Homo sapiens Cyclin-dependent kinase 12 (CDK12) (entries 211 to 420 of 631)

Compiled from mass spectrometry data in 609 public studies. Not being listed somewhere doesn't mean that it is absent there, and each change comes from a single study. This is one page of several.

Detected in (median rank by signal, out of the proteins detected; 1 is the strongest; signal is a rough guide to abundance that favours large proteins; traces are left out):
* H1792 cells [rank 1900 of 2900 (1 study)]
* SUM159PT cells [rank 2800 of 6400 (3 studies, 1200 to 3200)]
* monocyte-derived mature dendritic cells (Homo sapiens with Human alphaherpesvirus 1) [rank 2200 of 3900 (1 study)]
* mesenchymal stem cells [rank 3000 of 6900 (2 studies)]
* A549 cells (Homo sapiens with Influenza B virus) [rank 2600 of 5300 (1 study)]
* T47D cells [rank 2700 of 5700 (4 studies, 1400 to 3200)]
* 22Rv1 cells [rank 2800 of 6000 (4 studies, 1700 to 4700)]
* mammary epithelial and breast cancer cell lines [rank 2400 of 4300 (1 study)]
* osteosarcoma cells [rank 3100 of 7100 (1 study)]
* fibroblasts (Homo sapiens with Murine respirovirus) [rank 3200 of 7300 (1 study)]
* HFFF-TERT fibroblasts [rank 3100 of 6900 (2 studies, 2500 to 3600)]
* cancer cell lines [rank 3100 of 6900 (2 studies, 3000 to 3200)]
* AMO-1 cells [rank 2700 of 5300 (1 study)]
* HFFF-TERT fibroblasts (Homo sapiens with Vaccinia virus) [rank 3100 of 6900 (2 studies, 2600 to 3600)]
* MIA PaCa-2 cells [rank 2900 of 6100 (8 studies, middle half 2100 to 3300)]
* AC16 cells [rank 3000 of 6500 (2 studies, 2600 to 3500)]
* HUVEC-CS cells [rank 2900 of 5900 (1 study)]
* fibroblasts [rank 3200 of 7300 (3 studies, 2500 to 4600)]
* DU145 cells [rank 3000 of 6200 (2 studies, 1800 to 4200)]
* HEL cells [rank 2800 of 5500 (1 study)]
* cerebral organoids [rank 3100 of 6800 (3 studies, 1000 to 4500)]
* kidney tubular epithelial cells [rank 3600 of 9200 (1 study)]
* fibroblasts (Homo sapiens with human cytomegalovirus) [rank 3100 of 6600 (1 study)]
* melanoma cells [rank 3300 of 7400 (1 study)]
* neural stem cells [rank 3500 of 8400 (2 studies, 2600 to 4300)]
* DLD-1 cells [rank 3400 of 7800 (4 studies, 2700 to 4100)]
* U2OS cells [rank 3200 of 7000 (10 studies, middle half 3100 to 3600)]
* organotypic epidermis [rank 3200 of 6700 (1 study)]
* MRC-5 cells (Homo sapiens with Simian adenovirus Y25 with Severe acute respiratory syndrome coronavirus 2) [rank 3000 of 5900 (1 study)]
* Caco-2 cells [rank 2800 of 5200 (5 studies, 1200 to 3500)]
* IMR-32 cells [rank 2200 of 3200 (1 study)]
* NBL-S cells [rank 2400 of 3900 (1 study)]
* H4 neuroglioma cells [rank 2300 of 3500 (1 study)]
* MRC-5 cells [rank 3000 of 5900 (1 study)]
* EA.hy926 cells [rank 3500 of 7900 (2 studies, 3400 to 3500)]
* pericytes (Homo sapiens with Severe acute respiratory syndrome coronavirus 2) [rank 3200 of 6500 (1 study)]
* pancreatic cancer cells [rank 3000 of 5900 (2 studies, 2300 to 3700)]
* NCI-H1650 cells [rank 2300 of 3300 (1 study)]
* NCI-H2030 cells [rank 3200 of 6500 (2 studies, 2500 to 3800)]
* HL-60 cells [rank 3000 of 5700 (3 studies, 1900 to 3400)]
* H441 cells [rank 3500 of 7600 (3 studies, 1800 to 4500)]
* HFFF-TERT fibroblasts (Homo sapiens with Human betaherpesvirus 5) [rank 3300 of 7000 (2 studies, 2700 to 4000)]
* Huh7 cells [rank 3400 of 7500 (8 studies, middle half 3000 to 3900)]
* Hs 578T cells [rank 3000 of 5600 (2 studies, 2600 to 3300)]
* SNU-423 cells [rank 3200 of 6600 (1 study)]
* DAOY cells [rank 3400 of 7000 (1 study)]
* Caco-2 cells (Homo sapiens with Severe acute respiratory syndrome coronavirus 2) [rank 2800 of 5100 (4 studies, 2200 to 3000)]
* HFFF2 cells [rank 3300 of 6700 (1 study)]
* PSN1 cells [rank 3800 of 8900 (1 study)]
* HPNE cells [rank 2800 of 4900 (1 study)]
* neuroblastoma cells [rank 2500 of 3800 (1 study)]
* A431 cells [rank 3600 of 8000 (2 studies, 3100 to 4100)]
* U-937 cells [rank 3200 of 6400 (3 studies, 1900 to 3700)]
* glioma stem cells [rank 3700 of 8500 (2 studies, 3200 to 4300)]
* U251 cells [rank 3300 of 6600 (2 studies, 2200 to 4400)]
* NT2-D1 cells [rank 2800 of 4800 (1 study)]
* trophectoderm-like cells [rank 3800 of 8600 (1 study)]
* intracellular in epithelial cells (Pseudomonas aeruginosa with Homo sapiens) [rank 2700 of 4200 (1 study)]
* stem cell-derived islets [rank 2800 of 4700 (1 study)]
* tumor pericytes [rank 3100 of 5600 (1 study)]
* pericytes (Homo sapiens with Human immunodeficiency virus 1 with Severe acute respiratory syndrome coronavirus 2) [rank 3300 of 6500 (1 study)]
* T2 cells [rank 2800 of 4700 (1 study)]
* WaGa cells (Homo sapiens with Merkel cell polyomavirus) [rank 2700 of 4200 (1 study)]
* HFFF-TERT fibroblasts (Homo sapiens with human cytomegalovirus) [rank 3600 of 7300 (1 study)]
* PANC-1 cells [rank 3700 of 7800 (3 studies, 2400 to 4500)]
* HPAF-II cells [rank 2900 of 4900 (1 study)]
* skin organoid epidermis [rank 3500 of 7100 (1 study)]
* A375 cells [rank 3300 of 6200 (10 studies, middle half 2000 to 3600)]
* A673 cells [rank 3300 of 5900 (2 studies, 2800 to 3700)]
* pericytes [rank 3400 of 6500 (1 study)]
* cardiac organoids [rank 3500 of 6600 (1 study)]
* cervical squamous cell carcinoma cells [rank 3400 of 6300 (1 study)]
* colon cancer cells [rank 3400 of 6100 (1 study)]
* metastatic pancreatic ductal adenocarcinoma tumor [rank 3600 of 7000 (1 study)]
* BE(2)-C cells [rank 3700 of 7400 (1 study)]
* SW1463 cells [rank 4000 of 8600 (1 study)]
* colon organoids [rank 3200 of 5400 (2 studies, 2200 to 4100)]
* Huh7 cells (Homo sapiens with SARS coronavirus) [rank 3500 of 6500 (1 study)]
* lentoid bodies [rank 4100 of 8700 (1 study)]
* Hep3B2.1-7 cells [rank 3600 of 6600 (1 study)]
* THP-1 macrophages (Homo sapiens with Vaccinia virus) [rank 3700 of 7200 (1 study)]
* iPSC-derived macrophages [rank 4200 of 9100 (1 study)]
* peripheral blood mononuclear cells [rank 3400 of 5900 (3 studies, 3000 to 3400)]
* low-grade serous ovarian carcinoma cell lines [rank 3300 of 5500 (1 study)]
* U1 cells (Homo sapiens with Human immunodeficiency virus 1) [rank 3600 of 6400 (1 study)]
* MEG-01 cells [rank 3800 of 7400 (1 study)]
* QBI-293 cells [rank 3700 of 7000 (1 study)]
* iPSC-derived myoblasts [rank 3400 of 5700 (1 study)]
* osteoblasts [rank 3700 of 7100 (1 study)]
* Huh1 cells [rank 3400 of 5900 (2 studies, 1800 to 5000)]
* monocyte-derived macrophages [rank 3500 of 6300 (2 studies, 2800 to 4300)]
* LNCaP cells [rank 3600 of 6400 (4 studies, 3100 to 4200)]
* liver spheroids [rank 3500 of 5900 (1 study)]
* PNT1A cells [rank 3300 of 5300 (1 study)]
* iPSC-derived cardiomyocytes [rank 3700 of 6500 (3 studies, 3600 to 3800)]
* breast tumor [rank 3400 of 5700 (2 studies, 2900 to 4000)]
* SK-MEL-239 cells [rank 3100 of 4700 (1 study)]
* prostate cancer cells [rank 4200 of 8400 (2 studies, 3700 to 4700)]
* pluripotent stem cells [rank 3400 of 5600 (1 study)]
* MFM223 and MDA-MB-231 cells [rank 3800 of 6900 (1 study)]
* iPSC-derived neurons [rank 4000 of 7500 (4 studies, 2500 to 4500)]
* JeKo-1 cells [rank 3400 of 5500 (1 study)]
* neural progenitor cells [rank 4000 of 7500 (2 studies, 3200 to 4900)]
* Flp-In 293 cells [rank 4100 of 7700 (1 study)]
* iPSC-derived astrocytes (Homo sapiens with JC polyomavirus) [rank 4100 of 7600 (1 study)]
* CD4+ T cells [rank 4100 of 7700 (2 studies, 3600 to 4600)]
* RPE1 cells [rank 3200 of 4600 (3 studies, 1500 to 3800)]
* cancer-associated fibroblasts [rank 3900 of 6700 (2 studies, 3700 to 4000)]
* Ewing sarcoma cells [rank 4000 of 7300 (1 study)]
* MDA-MB-468 cells [rank 3900 of 6700 (3 studies, 3200 to 4100)]
* HUVEC [rank 4100 of 7500 (4 studies, 3000 to 5400)]
* UM-UC-3 cells [rank 3400 of 5200 (1 study)]
* urothelial cells [rank 4100 of 7500 (1 study)]
* bladder cancer cell lines [rank 3300 of 4900 (1 study)]
* THP-1 cells (Homo sapiens with Semliki Forest virus) [rank 3400 of 4900 (1 study)]
* hTERT RPE-1 cells [rank 4200 of 7800 (2 studies, 2900 to 5600)]
* SK-MEL-147 cells [rank 4300 of 8000 (1 study)]
* HEK293 Flp-In cells [rank 4500 of 8400 (1 study)]
* A2780 cells [rank 4200 of 7600 (2 studies, 3700 to 4700)]
* urothelial cells (Homo sapiens with BK polyomavirus) [rank 4200 of 7500 (1 study)]
* induced neurons [rank 4300 of 7800 (2 studies, 3700 to 4900)]
* BLM cells [rank 4300 of 7700 (1 study)]
* patient-derived tumoroids [rank 4000 of 6600 (1 study)]
* leukemic stem/progenitor cells [rank 4400 of 7800 (1 study)]
* iPSC-derived microglia [rank 4000 of 6500 (1 study)]
* mobilized peripheral blood CD34+ cells [rank 4500 of 8300 (1 study)]
* A375R cells [rank 3700 of 5600 (1 study)]
* EBC-1 cells [rank 4200 of 7100 (1 study)]
* SK-MEL-2 cells [rank 4500 of 8000 (1 study)]
* colorectal cancer organoids [rank 4100 of 6300 (2 studies, 4000 to 4200)]
* colorectal tumor [rank 5100 of 10000 (1 study)]
* LPS141 cells [rank 4700 of 8200 (1 study)]
* NCI-H1975 cells [rank 4600 of 7900 (1 study)]
* LX-2 cells [rank 4500 of 7300 (2 studies, 4200 to 4800)]
* soleus muscle [rank 4000 of 5800 (1 study)]
* placenta barrier model [rank 4500 of 7000 (1 study)]
* cultured adipocytes [rank 4100 of 6000 (1 study)]
* renal proximal tubular epithelial cells [rank 4600 of 7500 (1 study)]
* CD8+ CAR-T cells [rank 4300 of 6400 (1 study)]
* ovarian clear cell carcinoma cells [rank 4200 of 6100 (1 study)]
* renal proximal tubular epithelial cells (Homo sapiens with BK polyomavirus) [rank 4600 of 7500 (1 study)]
* pancreatic islets [rank 4500 of 6900 (1 study)]
* cholangiocytes [rank 4700 of 7500 (1 study)]
* liver metastasis [rank 4600 of 7000 (1 study)]
* medulloblastoma [rank 5000 of 8200 (1 study)]
* exocrine pancreas [rank 4600 of 6700 (1 study)]
* medulloblastoma tumor [rank 5100 of 8300 (1 study)]
* ovarian tumor [rank 5300 of 8900 (1 study)]
* KM12SM cells [rank 4600 of 6700 (1 study)]
* articular chondrocytes [rank 4800 of 7200 (1 study)]
* aortic endothelial cells [rank 5500 of 8600 (1 study)]
* brain endothelial cells [rank 5500 of 8500 (1 study)]
* kidney endothelial cells [rank 5500 of 8500 (1 study)]
* lung endothelial cells [rank 5500 of 8500 (1 study)]
* cardiac endothelial cells [rank 5700 of 8400 (1 study)]
* endothelial colony forming cells [rank 5800 of 8300 (1 study)]
* blood outgrowth endothelial cells [rank 5800 of 8300 (1 study)]

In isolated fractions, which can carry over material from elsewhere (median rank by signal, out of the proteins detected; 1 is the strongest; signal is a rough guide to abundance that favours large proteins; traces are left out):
* Huh7 cells, nucleus [rank 340 of 4200 (1 study)]
* LS1034 cells, culture medium [rank 540 of 5700 (1 study)]
* SK-BR-3 cells, membranes [rank 420 of 2500 (1 study)]
* KG-1a cells, SMA-resistant membranes [rank 560 of 2700 (1 study)]
* RPE1 cells, chromatin [rank 840 of 4600 (1 study)]
* HEK293 cells, nucleoplasm [rank 890 of 4000 (1 study)]
* SU-DHL-5 cells, chromatin [rank 850 of 3400 (1 study)]
* KBM-7 cells, chromatin [rank 860 of 3200 (1 study)]
* NCCIT cells, membranes [rank 910 of 3400 (1 study)]
* HEK293F cells, nucleus [rank 1100 of 5100 (1 study)]
* HEK293 cells, Sarkosyl-soluble fraction [rank 920 of 3300 (1 study)]
* fibroblasts, nucleus [rank 1300 of 6600 (1 study)]
* fibroblasts, nucleus (Homo sapiens with Murine respirovirus) [rank 1400 of 6600 (1 study)]
* HEK293T cells, microsomes [rank 1600 of 6400 (1 study)]
* naive pluripotent stem cells, chromatin [rank 1500 of 5600 (1 study)]

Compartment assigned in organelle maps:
* nucleus [U2OS cells, NCI-H1568 cells, NCI-H1975 cells, NCI-H2009 cells, NCI-H727 cells, Flp-In 293 cells, HEK293 cells, CFBE41o- cells]
* nucleosol [HCC827 cells, MCF7 cells, NCI-H322 cells]

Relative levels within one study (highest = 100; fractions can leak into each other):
* SK-BR-3 cells 100, HCC1954 cells 43, HCC1937 cells 40, LCC2 cells 40, down to HCC70 cells 29
* SK-BR-3 cells membranes 100, PNT2 cells membranes 12
* Panc 10.05 cells 100, AsPC-1 cells 70, SW1990 cells 66, MIA PaCa-2 cells 53, down to PANC-1 cells 45
* GIN8 cells 100, GIN31 cells 74, GIN28 cells 49
* fractions of HEK293T cells: whole 100, microsomes 72, REEP5-positive ER membrane vesicles 39
* fractions of HEK293T cells: whole 100, microsomes 80, SEC61b-positive ER membrane vesicles 31

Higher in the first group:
* ITM2B knockdown vs control [migrasomes purified from human 786-O renal carcinoma cells]: 1.8× (n=3)
* heat shock vs control [crude chromatin fraction of human HEK293 cells]: 1.6× (n=3)
* Httex1 72Q vs Httex1 16Q [urea-soluble insoluble fraction of human HEK293 cells transfected with huntingtin exon 1 constructs]: 4.1× (n=3)
* 25 µM mitragynine (24 h) vs DMSO vehicle [human HT-29 colorectal adenocarcinoma cells]: quantified only in 25 µM mitragynine (n=5)
* 50 µM mitragynine (24 h) vs DMSO vehicle [human HT-29 colorectal adenocarcinoma cells]: quantified only in 50 µM mitragynine (n=5)
* iPSC 201B7 vs parental dermal fibroblasts [human induced pluripotent stem cells 201B7 vs human dermal fibroblasts HDF1388 in culture]: 2.1× (n=3)
* M1 polarization (LPS + IFN-gamma) vs M2 polarization (IL-4 + IL-13) [in vitro polarized macrophages derived from blood monocytes of healthy donors]: 4.2× (n=3)
* 48 h after enzymatic dissociation vs undissociated monolayer [human induced pluripotent stem cell-derived retinal pigment epithelium monolayers]: 1.5× (n=3)
* TBXT-inhibiting DARPin D4 vs control DARPin E3_5, both with non-targeting sgRNA [human UM-Chor1 chordoma cells expressing Cas9]: 1.5× (n=3)

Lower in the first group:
* 22Rv1 prostate cancer cells vs benign RWPE-1 cells, both in MEM [human 22Rv1 prostate cancer cells vs human RWPE-1 benign prostate epithelial cells]: 1.7× (n=3)
* CR-1-31-B (10 nM, 36 h) vs DMSO [human A375 melanoma cells]: 1.5× (n=4)
* PRDX6 knockdown vs control siRNA [human A549 lung carcinoma cells]: 1.6× (n=3)
* cortical organoids (IDMA medium) vs undifferentiated iPSCs [10-week cortical organoids differentiated from human induced pluripotent stem cells vs human induced pluripotent stem cells (UCLiOO017-A-1 line)]: quantified only in iPSC (n=3)
* 5 µM FRB44 vs untreated [patient-derived GNS166 glioma stem cells cultured as adherent neural stem cell cultures]: 1.7× (n=4)
* cysteine-free medium vs complete medium (24 h) [human HEK293T cells]: 1.8× (n=4)
* MG132 vs DMSO in cysteine-free medium [human HEK293T cells]: 1.5× (n=4)
* venetoclax-azacitidine resistant subline vs parental [human HL-60 acute myeloid leukemia cells]: 3.2× (n=4)
* Torin2 (24 h) vs DMSO [human HMC3 microglial cells]: 1.8× (n=3)
* DMAG-17 (3 days) vs untreated [proliferative early-passage human IMR90 lung fibroblasts]: 2.1× (n=3)
* day 2 vs day 0 of neuronal differentiation [H9 human embryonic stem cells differentiating into induced neurons by NGN2 induction]: 1.4× (n=2)
* day 6 vs day 0 of neuronal differentiation [H9 human embryonic stem cells differentiating into induced neurons by NGN2 induction]: 1.6× (n=2)
* day 8 vs day 0 of neuronal differentiation [H9 human embryonic stem cells differentiating into induced neurons by NGN2 induction]: 2× (n=2)
* day 10 vs day 0 of neuronal differentiation [H9 human embryonic stem cells differentiating into induced neurons by NGN2 induction]: 1.9× (n=2)
* day 12 vs day 0 of neuronal differentiation [H9 human embryonic stem cells differentiating into induced neurons by NGN2 induction]: 1.6× (n=2)
* 9 days of differentiation vs undifferentiated iPSCs [human iPSC-derived NGN2-induced glial-free excitatory neurons (igNeurons) differentiated from iPSCs]: 5.9× (n=3)
* day 40 neurons vs undifferentiated iPSCs [human iPSC-derived NGN2-induced glial-free excitatory neurons (igNeurons) differentiated from iPSCs]: quantified only in iPSC day 0 (n=3)
* day 7 of neuronal induction vs undifferentiated iPSCs [human iPSC-derived cells carrying doxycycline-inducible NGN2, cultured feeder-free]: 2.1× (n=3)
* day 14 of neuronal induction vs undifferentiated iPSCs [human iPSC-derived cells carrying doxycycline-inducible NGN2, cultured feeder-free]: 2.4× (n=3)
* day 60 vs day 5 of maturation, wild type [human iPSC-derived cardiomyocytes]: 2.8× (n=3)
* iPSC-derived endothelial cells (day 21) vs undifferentiated iPSCs [human iPSC-derived endothelial cells vs human induced pluripotent stem cells]: 2.1× (n=3)